## Proteins in the high-salt/SDS extract of mouse tail tendon (wild-type C57BL/6J) (rows 1–381 of 1144)

After a mild detergent extraction of tail tendons from 18-week-old female wild-type C57BL/6J mice, the remaining pellet was extracted with 3 M salt and then with SDS and sonication. The two extracts were pooled into this less-soluble fraction, which is enriched for the fibrillar matrix and nuclear material.

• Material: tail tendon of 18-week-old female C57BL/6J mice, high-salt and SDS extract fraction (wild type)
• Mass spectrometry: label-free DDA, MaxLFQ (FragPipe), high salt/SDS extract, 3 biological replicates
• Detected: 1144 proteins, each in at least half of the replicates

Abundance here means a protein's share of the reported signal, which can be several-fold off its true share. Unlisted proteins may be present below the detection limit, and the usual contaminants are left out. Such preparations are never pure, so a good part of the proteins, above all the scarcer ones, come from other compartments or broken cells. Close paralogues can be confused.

Col1a1 (Collagen alpha-1(I) chain) [P11087]: 13%; Col1a2 (Collagen alpha-2(I) chain) [Q01149]: 8.3%; H4c1 (Histone H4) [P62806]: 6.6%; Fmod (Fibromodulin) [P50608]: 4.5%; Coch (Cochlin) [Q62507]: 3.8%; H3-5 (Histone H3.3C) [P02301]: 3.5%; Mpz (Myelin protein P0) [A0A5F8MPM4]: 3.4%; H2bc7 (Histone H2B type 1-F/J/L) [P10853]: 3.2%; Dcn (Decorin) [P28654]: 3%; Col6a1 (Collagen alpha-1(VI) chain) [Q04857]: 3%; H2az1 (Histone H2A.Z) [P0C0S6]: 2.9%; Col6a3 (Collagen alpha-3(VI) chain) [E9PWQ3]: 2.2%; Col6a2 (Collagen alpha-2(VI) chain) [Q02788]: 1.8%; Tnxb (Tenascin XB) [A0A5F8MPH8]: 1.8%; Kera (Keratocan) [O35367]: 1.7%; Vim (Vimentin) [P20152]: 1.7%; Col12a1 (Collagen alpha-1(XII) chain) [Q60847]: 1.3%; Prelp (Prolargin) [Q9JK53]: 1.2%; Bgn (Biglycan) [P28653]: 1.1%; Actb (Actin, cytoplasmic 1) [P60710]: 0.99%.
Mbp (Myelin basic protein) [P04370]: 0.93%; Col2a1 (Collagen alpha-1(II) chain) [P28481]: 0.77%; Fbn1 (Fibrillin-1) [Q61554]: 0.76%; H1-2 (Histone H1.2) [P15864]: 0.75%; Alb (Albumin) [P07724]: 0.65%; Thbs4 (Thrombospondin-4) [Q9Z1T2]: 0.64%; Lmna (Prelamin-A/C) [P48678]: 0.63%; Cav1 (Caveolin-1) [P49817]: 0.61%; Myh1 (Myosin-1) [Q5SX40]: 0.51%; Tuba1b (Tubulin alpha-1B chain) [P05213]: 0.46%; Ogn (Mimecan) [Q62000]: 0.4%; Cd9 (CD9 antigen) [P40240]: 0.38%; Myh9 (Myosin-9) [Q8VDD5]: 0.38%; Anxa2 (Annexin A2) [P07356]: 0.36%; Ahnak (AHNAK nucleoprotein) [E9Q616]: 0.35%; Prg4 (Proteoglycan 4 (megakaryocyte stimulating factor, articular superficial zone protein)) [E0CZ58]: 0.35%; Acta1 (Actin, alpha skeletal muscle) [P68134]: 0.32%; Tgfbi (Transforming growth factor-beta-induced protein ig-h3) [P82198]: 0.3%; H1-0 (Histone H1.0) [P10922]: 0.26%; Rps27a (Ubiquitin-ribosomal protein eS31 fusion protein) [P62983]: 0.24%.
Sptbn1 (Spectrin beta chain, non-erythrocytic 1) [Q62261]: 0.24%; H1-4 (Histone H1.4) [P43274]: 0.23%; S100a4 (Protein S100-A4) [P07091]: 0.21%; Mfap2 (Microfibrillar-associated protein 2) [P55002]: 0.21%; Tubb4b (Tubulin beta-4B chain) [P68372]: 0.2%; Cavin1 (Caveolae-associated protein 1) [O54724]: 0.2%; Cilp2 (Cartilage intermediate layer protein 2) [D3Z7H8]: 0.2%; Myoc (Myocilin) [O70624]: 0.19%; Serpinf1 (Pigment epithelium-derived factor) [P97298]: 0.19%; Sptan1 (Spectrin alpha chain, non-erythrocytic 1) [A3KGU5]: 0.18%; Eef1a1 (Elongation factor 1-alpha 1) [P10126]: 0.18%; Hbb-bs (Hemoglobin, beta adult s chain) [A8DUK4]: 0.17%; Fn1 (Fibronectin 1) [A0A087WRY1]: 0.17%; Capg (Capping actin protein, gelsolin like) [F6UCD1]: 0.16%; Hba (Hemoglobin subunit alpha) [P01942]: 0.16%; Comp (Cartilage oligomeric matrix protein) [Q9R0G6]: 0.15%; Rpl7 (Large ribosomal subunit protein uL30) [P14148]: 0.13%; H1-5 (Histone H1.5) [P43276]: 0.13%; Tnc (Tenascin) [Q80YX1]: 0.13%; C1qtnf5 (Complement C1q tumor necrosis factor-related protein 5) [Q8K479]: 0.13%.
Myl11 (Myosin regulatory light chain 11) [P97457]: 0.12%; Abi3bp (ABI family member 3 binding protein) [F6XWP5]: 0.12%; Pcolce (Procollagen C-endopeptidase enhancer 1) [Q61398]: 0.12%; Ehd2 (EH domain-containing protein 2) [Q8BH64]: 0.12%; Myh2 (Myosin-2) [G3UW82]: 0.12%; Tubb5 (Tubulin beta-5 chain) [P99024]: 0.12%; Plec (Plectin) [Q9QXS1]: 0.12%; Col3a1 (Collagen alpha-1(III) chain) [P08121]: 0.11%; Ywhae (14-3-3 protein epsilon) [P62259]: 0.11%; Adipoq (Adiponectin) [Q60994]: 0.11%; Slc25a4 (ADP/ATP translocase 1) [P48962]: 0.11%; Rpl34 (Large ribosomal subunit protein eL34) [Q9D1R9]: 0.11%; Rpl32 (Large ribosomal subunit protein eL32) [P62911]: 0.1%; Gapdh (Glyceraldehyde-3-phosphate dehydrogenase) [P16858]: 0.099%; Cdh13 (Cadherin-13) [Q9WTR5]: 0.096%; Gnas (Guanine nucleotide-binding protein G(s) subunit alpha isoforms short) [P63094]: 0.096%; Mfap5 (Microfibrillar-associated protein 5) [Q9QZJ6]: 0.096%; Ckap4 (Cytoskeleton-associated protein 4) [Q8BMK4]: 0.095%; Nme1nme2 (Nucleoside diphosphate kinase) [E9PZF0]: 0.093%; Aspn (Asporin) [Q99MQ4]: 0.09%.
Gnb4 (Guanine nucleotide-binding protein subunit beta-4) [P29387]: 0.09%; Ecpas (Proteasome adapter and scaffold protein ECM29) [Q6PDI5]: 0.089%, found in 2 of 3; Ywhah (14-3-3 protein eta) [P68510]: 0.088%; Lum (Lumican) [P51885]: 0.087%; Myo1d (Unconventional myosin-Id) [Q5SYD0]: 0.086%; Piezo1 (Piezo-type mechanosensitive ion channel component 1) [E2JF22]: 0.086%; Rpl13 (Large ribosomal subunit protein eL13) [P47963]: 0.084%; Rps25 (Small ribosomal subunit protein eS25) [P62852]: 0.083%; Lgals3 (Galectin-3) [P16110]: 0.082%; Nefm (Neurofilament medium polypeptide) [P08553]: 0.082%; Prx (Periaxin) [A0A5F8MQ58]: 0.081%; Atp1a1 (Sodium/potassium-transporting ATPase subunit alpha-1) [Q8VDN2]: 0.08%; Tubb3 (Tubulin beta-3 chain) [Q9ERD7]: 0.08%; Eef2 (Elongation factor 2) [P58252]: 0.079%; Tpm3-rs7 (Tropomyosin 3, related sequence 7) [D3Z2H9]: 0.075%; Hspa8 (Heat shock cognate 71 kDa protein) [P63017]: 0.075%; Itga6 (Integrin alpha-6) [Q61739]: 0.075%; Mfge8 (Lactadherin) [P21956]: 0.074%; Cltc (Clathrin heavy chain 1) [Q68FD5]: 0.073%; C3 (Complement C3) [P01027]: 0.073%.
Itih3 (Inter-alpha-trypsin inhibitor heavy chain H3) [Q61704]: 0.073%; Col4a2 (Collagen alpha-2(IV) chain) [P08122]: 0.072%; Serpinh1 (Serpin H1) [P19324]: 0.071%; Rrbp1 (Ribosome-binding protein 1) [Q99PL5]: 0.071%; Myo1c (Unconventional myosin-Ic) [Q9WTI7]: 0.071%; Rtn3 (Reticulon-3) [Q9ES97]: 0.071%; Aqp1 (Aquaporin-1) [Q02013]: 0.071%; Cyb5r3 (NADH-cytochrome b5 reductase 3) [Q9DCN2]: 0.07%; Nefl (Neurofilament light polypeptide) [P08551]: 0.07%; Atp5f1a (ATP synthase F(1) complex subunit alpha, mitochondrial) [Q03265]: 0.069%; Lrp1 (Prolow-density lipoprotein receptor-related protein 1) [Q91ZX7]: 0.067%; Atp2a1 (Sarcoplasmic/endoplasmic reticulum calcium ATPase 1) [Q8R429]: 0.067%; Flna (Filamin-A) [Q8BTM8]: 0.067%; Pkm (Pyruvate kinase PKM) [P52480]: 0.067%; Rpl35 (Large ribosomal subunit protein uL29) [Q6ZWV7]: 0.066%; P4hb (Protein disulfide-isomerase) [P09103]: 0.066%; F13a1 (Coagulation factor XIII A chain) [Q8BH61]: 0.065%; Rab1a (Ras-related protein Rab-1A) [P62821]: 0.064%; Apoa1 (Apolipoprotein A-I) [Q00623]: 0.061%; Hspa5 (Endoplasmic reticulum chaperone BiP) [P20029]: 0.06%.
Atxn7 (Ataxin-7) [Q8R4I1]: 0.06%; Macroh2a2 (Core histone macro-H2A.2) [Q8CCK0]: 0.059%; Thy1 (Thy-1 membrane glycoprotein) [P01831]: 0.058%; Myh7 (Myosin-7) [Q91Z83]: 0.058%; Myh8 (Myosin-8) [P13542]: 0.056%; Angptl7 (Angiopoietin-related protein 7) [Q8R1Q3]: 0.055%; Anxa5 (Annexin A5) [P48036]: 0.055%; Slc25a3 (Solute carrier family 25 member 3) [Q8VEM8]: 0.054%; Cfl1 (Cofilin-1) [P18760]: 0.054%; Glud1 (Glutamate dehydrogenase 1, mitochondrial) [P26443]: 0.053%; Hspg2 (Basement membrane-specific heparan sulfate proteoglycan core protein) [E9PZ16]: 0.053%; Rpl22 (Large ribosomal subunit protein eL22) [P67984]: 0.052%; Ahnak2 (AHNAK nucleoprotein 2) [A0A7N9VR94]: 0.052%; Ldha (L-lactate dehydrogenase A chain) [P06151]: 0.052%; Crip1 (Cysteine-rich protein 1) [P63254]: 0.051%; Lpar1 (Lysophosphatidic acid receptor 1) [P61793]: 0.051%; Txn (Thioredoxin) [P10639]: 0.051%; Matn2 (Matrilin-2) [O08746]: 0.049%; Rpl7a (Large ribosomal subunit protein eL8) [P12970]: 0.049%; Fat2 (Protocadherin Fat 2) [Q5F226]: 0.049%, found in 2 of 3.
Eprs1 (Bifunctional glutamate/proline--tRNA ligase) [Q8CGC7]: 0.049%; Lgals1 (Galectin-1) [P16045]: 0.049%; Tubb2a (Tubulin beta-2A chain) [Q7TMM9]: 0.049%; Ywhaz (14-3-3 protein zeta/delta) [P63101]: 0.048%; Rps18 (Small ribosomal subunit protein uS13) [P62270]: 0.048%; Map1b (Microtubule-associated protein 1B) [P14873]: 0.047%; Lamb2 (Laminin subunit beta-2) [Q61292]: 0.046%; Rap1b (Ras-related protein Rap-1b) [Q99JI6]: 0.046%; Anpep (Aminopeptidase N) [P97449]: 0.046%; Aldoa (Fructose-bisphosphate aldolase A) [P05064]: 0.045%; Actn4 (Alpha-actinin-4) [P57780]: 0.044%; Lrrc59 (Leucine-rich repeat-containing protein 59) [Q922Q8]: 0.044%; Rpl27 (Large ribosomal subunit protein eL27) [P61358]: 0.043%; Dpysl2 (Dihydropyrimidinase-related protein 2) [A0AAQ4VMY7]: 0.042%; Vcan (Versican core protein) [E9PYH0]: 0.042%; Itih1 (Inter-alpha-trypsin inhibitor heavy chain H1) [Q61702]: 0.042%; Sec61b (Protein transport protein Sec61 subunit beta) [Q9CQS8]: 0.042%; Fhl1 (Four and a half LIM domains protein 1) [P97447]: 0.042%; Hsp90b1 (Endoplasmin) [P08113]: 0.041%; Tmem43 (Transmembrane protein 43) [Q9DBS1]: 0.041%.
Gsn (Gelsolin) [P13020]: 0.041%; Hmgb1 (High mobility group protein B1) [P63158]: 0.041%; Rpl27a (Large ribosomal subunit protein uL15) [P14115]: 0.041%; Tmem109 (Voltage-gated monoatomic cation channel TMEM109) [Q3UBX0]: 0.041%; Lamc1 (Laminin subunit gamma-1) [F8VQJ3]: 0.04%; Chad (Chondroadherin) [O55226]: 0.04%; Rpl21 (Large ribosomal subunit protein eL21) [O09167]: 0.039%; Cavin3 (Caveolae-associated protein 3) [Q91VJ2]: 0.039%; Ttn (Titin) [A2ASS6]: 0.039%; Ptgis (Prostacyclin synthase) [O35074]: 0.039%; Actn2 (Alpha-actinin-2) [Q9JI91]: 0.038%; Prdx4 (Peroxiredoxin-4) [O08807]: 0.038%; Rpl14 (Large ribosomal subunit protein eL14) [Q9CR57]: 0.038%; Rps15a (Small ribosomal subunit protein uS8) [P62245]: 0.038%; Tmed10 (Transmembrane emp24 domain-containing protein 10) [Q9D1D4]: 0.037%; Rtn4 (Reticulon-4) [Q99P72]: 0.036%; Rps13 (Small ribosomal subunit protein uS15) [P62301]: 0.036%; Prph (Peripherin) [G5E846]: 0.036%; Iqgap1 (Ras GTPase-activating-like protein IQGAP1) [Q9JKF1]: 0.035%; P4ha1 (Prolyl 4-hydroxylase subunit alpha-1) [Q60715]: 0.035%.
Rps3 (Small ribosomal subunit protein uS3) [P62908]: 0.035%; Tnnt3 (Troponin T, fast skeletal muscle) [Q9QZ47]: 0.035%; Dpt (Dermatopontin) [Q9QZZ6]: 0.035%; Rps20 (Small ribosomal subunit protein uS10) [P60867]: 0.035%; Rpl8 (Large ribosomal subunit protein uL2) [P62918]: 0.035%; Hbb-b2 (Hemoglobin subunit beta-2) [P02089]: 0.034%; Rpl6 (Large ribosomal subunit protein eL6) [P47911]: 0.034%; Rpl23a (Large ribosomal subunit protein uL23) [P62751]: 0.034%; Rps8 (Small ribosomal subunit protein eS8) [P62242]: 0.034%; Arf3 (ADP-ribosylation factor 3) [P61205]: 0.033%; Mia3 (Transport and Golgi organization protein 1 homolog) [Q8BI84]: 0.033%; Sfxn3 (Sideroflexin-3) [Q91V61]: 0.033%; H2ac20 (Histone H2A type 2-C) [Q64523]: 0.033%; Rpn2 (Dolichyl-diphosphooligosaccharide--protein glycosyltransferase subunit 2) [Q9DBG6]: 0.033%; Ppib (Peptidyl-prolyl cis-trans isomerase B) [P24369]: 0.033%; Kpnb1 (Importin subunit beta-1) [P70168]: 0.033%; Vcp (Transitional endoplasmic reticulum ATPase) [Q01853]: 0.033%; Serpina1a (Alpha-1-antitrypsin 1-1) [P07758]: 0.033%; Anxa4 (Annexin A4) [P97429]: 0.032%; Pzp (Pregnancy zone protein) [Q61838]: 0.032%.
Rpl13a (Large ribosomal subunit protein uL13) [P19253]: 0.032%; Myh11 (Myosin-11) [A0A2R8VHF9]: 0.032%; Rpl18 (Large ribosomal subunit protein eL18) [P35980]: 0.032%; Ppia (Peptidyl-prolyl cis-trans isomerase A) [P17742]: 0.031%; Rac1 (Ras-related C3 botulinum toxin substrate 1) [P63001]: 0.031%; Fkbp9 (Peptidyl-prolyl cis-trans isomerase FKBP9) [Q9Z247]: 0.031%; Slc25a5 (ADP/ATP translocase 2) [P51881]: 0.031%; Myadm (Myeloid-associated differentiation marker) [O35682]: 0.031%; Rpn1 (Dolichyl-diphosphooligosaccharide--protein glycosyltransferase subunit 1) [Q91YQ5]: 0.031%; Got2 (Aspartate aminotransferase, mitochondrial) [P05202]: 0.031%; Hnrnpa3 (Heterogeneous nuclear ribonucleoprotein A3) [Q8BG05]: 0.031%; Rps27l (Small ribosomal subunit protein eS27-like) [Q6ZWY3]: 0.031%; Fga (Fibrinogen alpha chain) [E9PV24]: 0.031%; C1qtnf3 (Complement C1q tumor necrosis factor-related protein 3) [Q9ES30]: 0.031%; Rpl11 (Large ribosomal subunit protein uL5) [Q9CXW4]: 0.03%; Entpd2 (Ectonucleoside triphosphate diphosphohydrolase 2) [O55026]: 0.03%; Mapk1 (Mitogen-activated protein kinase 1) [P63085]: 0.03%; Map4 (Microtubule-associated protein 4) [P27546]: 0.03%; Rpl31 (Large ribosomal subunit protein eL31) [P62900]: 0.03%; Hadha (Trifunctional enzyme subunit alpha, mitochondrial) [Q8BMS1]: 0.029%.
Lox (Protein-lysine 6-oxidase) [P28301]: 0.029%; Prdx1 (Peroxiredoxin-1) [P35700]: 0.029%; Rpl17 (Large ribosomal subunit protein uL22) [Q9CPR4]: 0.029%; Aldh2 (Aldehyde dehydrogenase, mitochondrial) [P47738]: 0.029%; Vdac2 (Non-selective voltage-gated ion channel VDAC2) [Q60930]: 0.029%; Actn1 (Alpha-actinin-1) [Q7TPR4]: 0.029%; Rhoa (Transforming protein RhoA) [Q9QUI0]: 0.029%; Arl6ip5 (PRA1 family protein 3) [Q8R5J9]: 0.028%; Ighm (Immunoglobulin heavy constant mu) [P01872]: 0.028%; Rps11 (Small ribosomal subunit protein uS17) [P62281]: 0.028%; Sparc (SPARC) [P07214]: 0.028%; Rps15 (Small ribosomal subunit protein uS19) [P62843]: 0.028%; Rpl18a (Large ribosomal subunit protein eL20) [P62717]: 0.027%; Rps16 (Small ribosomal subunit protein uS9) [P14131]: 0.027%; Gnai2 (Guanine nucleotide-binding protein G(i) subunit alpha-2) [P08752]: 0.027%; Sod3 (Extracellular superoxide dismutase [Cu-Zn]) [O09164]: 0.027%; Ltbp4 (Latent transforming growth factor beta binding protein 4) [D3Z598]: 0.027%; Rpl24 (Large ribosomal subunit protein eL24) [Q8BP67]: 0.027%; Myl6 (Myosin light polypeptide 6) [Q60605]: 0.027%; Hsp90ab1 (Heat shock protein HSP 90-beta) [P11499]: 0.027%.
Msn (Moesin) [P26041]: 0.026%; Cav2 (Caveolin-2) [Q9WVC3]: 0.026%; H2ac4 (Histone H2A type 1-B) [C0HKE1]: 0.026%; Rps9 (Small ribosomal subunit protein uS4) [Q6ZWN5]: 0.026%; Myl1 (Myosin light chain 1/3, skeletal muscle isoform) [P05977]: 0.026%; Rpl4 (Large ribosomal subunit protein uL4) [Q9D8E6]: 0.026%; Rpl29 (Large ribosomal subunit protein eL29) [P47915]: 0.025%; Ssr1 (Translocon-associated protein subunit alpha) [Q9CY50]: 0.025%; Epb41l2 (Erythrocyte membrane protein band 4.1 like 2) [A0A1W2P7M7]: 0.025%; Pdia3 (Protein disulfide-isomerase A3) [P27773]: 0.025%; Septin11 (Septin-11) [Q8C1B7]: 0.025%; S100a6 (Protein S100-A6) [P14069]: 0.025%; Col5a2 (Collagen alpha-2(V) chain) [Q3U962]: 0.025%; Reep5 (Receptor expression-enhancing protein) [G3X8R0]: 0.025%; Rpl26 (Large ribosomal subunit protein uL24) [P61255]: 0.025%; Dync1h1 (Cytoplasmic dynein 1 heavy chain 1) [Q9JHU4]: 0.025%; Sptb (Spectrin beta chain, erythrocytic) [P15508]: 0.025%; Lmnb1 (Lamin-B1) [P14733]: 0.024%; Canx (Calnexin) [P35564]: 0.024%; Ckb (Creatine kinase B-type) [Q04447]: 0.024%.
Arf4 (ADP-ribosylation factor 4) [P61750]: 0.024%; Tpm3 (Tropomyosin 3, gamma) [E9Q5J9]: 0.024%; Srsf5 (Serine/arginine-rich splicing factor 5) [O35326]: 0.024%; Tpm2 (Tropomyosin 2, beta) [A2AIM4]: 0.024%; Uts2r (Urotensin-2 receptor) [Q8VIH9]: 0.024%; Rps17 (Small ribosomal subunit protein eS17) [P63276]: 0.024%; Thbs3 (Thrombospondin-3) [Q05895]: 0.024%; Ywhab (14-3-3 protein beta/alpha) [Q9CQV8]: 0.024%; Tmed9 (Transmembrane emp24 domain-containing protein 9) [Q99KF1]: 0.023%; Idh2 (Isocitrate dehydrogenase [NADP], mitochondrial) [P54071]: 0.023%; Tf (Serotransferrin) [Q921I1]: 0.023%; Septin7 (Septin-7) [O55131]: 0.023%; Rps5 (Small ribosomal subunit protein uS7) [P97461]: 0.023%; Rps3a (Small ribosomal subunit protein eS1) [P97351]: 0.023%; Rpl5 (Large ribosomal subunit protein uL18) [P47962]: 0.023%; Rps6 (Small ribosomal subunit protein eS6) [P62754]: 0.023%; Sec61a1 (Protein transport protein Sec61 subunit alpha isoform 1) [P61620]: 0.023%; Rpl35a (Large ribosomal subunit protein eL33) [O55142]: 0.023%; Abhd14b (Putative protein-lysine deacylase ABHD14B) [A0A087WP24]: 0.022%; Col11a1 (Collagen alpha-1(XI) chain) [Q61245]: 0.022%.
Eef1b (Elongation factor 1-beta) [O70251]: 0.022%; Serpina1b (Alpha-1-antitrypsin 1-2) [P22599]: 0.022%; Tln1 (Talin-1) [P26039]: 0.022%; Srsf3 (Serine/arginine-rich splicing factor 3) [P84104]: 0.022%, found in 2 of 3; Pura (Transcriptional activator protein Pur-alpha) [P42669]: 0.022%; Eno1 (Alpha-enolase) [P17182]: 0.022%; Anxa6 (Annexin A6) [P14824]: 0.021%; Rpl3 (Large ribosomal subunit protein uL3) [P27659]: 0.021%; Col11a2 (Collagen alpha-2(XI) chain) [Q64739]: 0.021%; Dpysl3 (Dihydropyrimidinase-like 3) [E9PWE8]: 0.021%; Srsf2 (Serine/arginine-rich splicing factor 2) [Q62093]: 0.021%; Efemp1 (EGF-containing fibulin-like extracellular matrix protein 1) [Q8BPB5]: 0.021%; Rpl15 (Large ribosomal subunit protein eL15) [Q9CZM2]: 0.021%; Srsf1 (Serine/arginine-rich splicing factor 1) [Q6PDM2]: 0.021%; Hnrnpu (Heterogeneous nuclear ribonucleoprotein U) [Q8VEK3]: 0.021%; Hp1bp3 (Heterochromatin protein 1-binding protein 3) [Q3TEA8]: 0.021%; Tpm1 (Tropomyosin alpha-1 chain) [P58771]: 0.021%; Nefh (Neurofilament heavy polypeptide) [P19246]: 0.021%; Bcap31 (B-cell receptor-associated protein 31) [Q61335]: 0.021%; Fgb (Fibrinogen beta chain) [Q8K0E8]: 0.021%.
Pygm (Glycogen phosphorylase, muscle form) [Q9WUB3]: 0.021%; Tkt (Transketolase) [P40142]: 0.021%; Copb1 (Coatomer subunit beta) [Q9JIF7]: 0.02%; Rps2 (Small ribosomal subunit protein uS5) [P25444]: 0.02%; Itih2 (Inter-alpha-trypsin inhibitor heavy chain H2) [Q61703]: 0.02%; Copg1 (Coatomer subunit gamma-1) [Q9QZE5]: 0.02%; Utrn (Utrophin) [E9Q6R7]: 0.02%; Anxa1 (Annexin A1) [P10107]: 0.02%; Rps4x (Small ribosomal subunit protein eS4) [P62702]: 0.02%; Dstn (Destrin) [Q9R0P5]: 0.02%; Col28a1 (Collagen alpha-1(XXVIII) chain) [Q2UY11]: 0.02%; Add3 (Gamma-adducin) [Q9QYB5]: 0.02%; Akr1a1 (Aldo-keto reductase family 1 member A1) [Q9JII6]: 0.02%; Aldh1a1 (Aldehyde dehydrogenase 1A1) [P24549]: 0.02%; Rps24 (Small ribosomal subunit protein eS24) [P62849]: 0.019%; Copa (Coatomer subunit alpha) [Q8CIE6]: 0.019%; Rps19 (Small ribosomal subunit protein eS19) [Q9CZX8]: 0.019%; Ywhag (14-3-3 protein gamma) [P61982]: 0.019%; Rpl10a (Ribosomal protein) [A0A3B2WBL1]: 0.019%; Sun2 (SUN domain-containing protein 2) [Q8BJS4]: 0.018%.
Glg1 (Golgi apparatus protein 1) [Q61543]: 0.018%; Gnb1 (Guanine nucleotide-binding protein G(I)/G(S)/G(T) subunit beta-1) [P62874]: 0.018%; Serpinb6 (Serpin B6) [Q60854]: 0.018%; Rab5c (Ras-related protein Rab-5C) [P35278]: 0.018%; Ddost (Dolichyl-diphosphooligosaccharide--protein glycosyltransferase 48 kDa subunit) [O54734]: 0.018%; Gja1 (Gap junction alpha-1 protein) [P23242]: 0.018%; Rps14 (Small ribosomal subunit protein uS11) [P62264]: 0.018%; Rpl10l (Large ribosomal subunit protein uL16-like) [P86048]: 0.018%; Rab7a (Ras-related protein Rab-7a) [P51150]: 0.018%; Vdac1 (Non-selective voltage-gated ion channel VDAC1) [Q60932]: 0.018%; Hnrnph1 (Heterogeneous nuclear ribonucleoprotein H) [O35737]: 0.018%; Atp5f1b (ATP synthase F(1) complex catalytic subunit beta, mitochondrial) [P56480]: 0.017%; Vat1 (Synaptic vesicle membrane protein VAT-1 homolog) [Q62465]: 0.017%; Col15a1 (Collagen alpha-1(XV) chain) [O35206]: 0.017%; Bsg (Basigin) [P18572]: 0.017%; Hadhb (Trifunctional enzyme subunit beta, mitochondrial) [Q99JY0]: 0.017%; Vcl (Vinculin) [Q64727]: 0.017%; Septin2 (Septin-2) [P42208]: 0.017%; Stt3a (Dolichyl-diphosphooligosaccharide--protein glycosyltransferase subunit STT3A) [P46978]: 0.017%; Ca3 (Carbonic anhydrase 3) [P16015]: 0.017%.
Rack1 (Small ribosomal subunit protein RACK1) [P68040]: 0.017%; Rpl23 (Large ribosomal subunit protein uL14) [P62830]: 0.017%; Vamp3 (Vesicle-associated membrane protein 3) [P63024]: 0.017%; Uqcrc2 (Cytochrome b-c1 complex subunit 2, mitochondrial) [Q9DB77]: 0.017%; Ncam1 (Neural cell adhesion molecule 1) [P13595]: 0.017%; Capzb (F-actin-capping protein subunit beta) [A2AMW0]: 0.017%; Emilin1 (EMILIN-1) [Q99K41]: 0.017%; Rps7 (Small ribosomal subunit protein eS7) [P62082]: 0.017%; Cryab (Alpha-crystallin B chain) [P23927]: 0.017%; Hspa9 (Stress-70 protein, mitochondrial) [P38647]: 0.017%; Ckm (Creatine kinase M-type) [P07310]: 0.017%; Tln2 (Talin 2) [A0A1L1SQ51]: 0.016%; Col4a1 (Collagen alpha-1(IV) chain) [P02463]: 0.016%; Flnb (Filamin-B) [Q80X90]: 0.016%; Gnb2 (Guanine nucleotide binding protein (G protein), beta 2) [E9QKR0]: 0.016%; Itgb1 (Integrin beta-1) [P09055]: 0.016%; Fbln5 (Fibulin-5) [Q9WVH9]: 0.016%; Vtn (Vitronectin) [P29788]: 0.016%; Aco2 (Aconitate hydratase, mitochondrial) [Q99KI0]: 0.016%; Tnmd (Tenomodulin) [Q9EP64]: 0.016%.
Gpx3 (Glutathione peroxidase 3) [P46412]: 0.016%; Pgk1 (Phosphoglycerate kinase 1) [P09411]: 0.016%; Rpl28 (Large ribosomal subunit protein eL28) [P41105]: 0.016%; Lamp1 (Lysosome-associated membrane glycoprotein 1) [P11438]: 0.016%; Cdc42bpb (Serine/threonine-protein kinase MRCK beta) [Q7TT50]: 0.016%; Myl12b (Myosin regulatory light chain 12B) [Q3THE2]: 0.016%; Sdha (Succinate dehydrogenase [ubiquinone] flavoprotein subunit, mitochondrial) [Q8K2B3]: 0.016%; Ywhaq (14-3-3 protein theta) [P68254]: 0.016%; Acat1 (Acetyl-CoA acetyltransferase, mitochondrial) [Q8QZT1]: 0.015%; Sec22b (Vesicle-trafficking protein SEC22b) [O08547]: 0.015%; Slc25a12 (Electrogenic aspartate/glutamate antiporter SLC25A12, mitochondrial) [Q8BH59]: 0.015%; Ndufa4l2 (NADH dehydrogenase [ubiquinone] 1 alpha subcomplex subunit 4-like 2) [Q4FZG9]: 0.015%; Pls3 (Plastin-3) [Q99K51]: 0.015%; Sgcd (Delta-sarcoglycan) [P82347]: 0.015%; Gna11 (Guanine nucleotide-binding protein subunit alpha-11) [P21278]: 0.015%; Cox4i1 (Cytochrome c oxidase subunit 4 isoform 1, mitochondrial) [P19783]: 0.015%; Immt (MICOS complex subunit Mic60) [Q8CAQ8]: 0.015%; Npepps (Puromycin-sensitive aminopeptidase) [Q11011]: 0.015%; Fus (RNA-binding protein FUS) [P56959]: 0.015%; Surf4 (Surfeit locus protein 4) [Q64310]: 0.015%.
Nid1 (Nidogen-1) [P10493]: 0.015%.

Type I collagen alpha-1 and alpha-2 chains are the most abundant proteins, followed by histones, fibromodulin, cochlin and type VI collagen, consistent with the insoluble fibrillar matrix of tendon plus chromatin. Type II collagen most likely comes from cartilage near the tail vertebrae, and myelin P0 from tail nerves.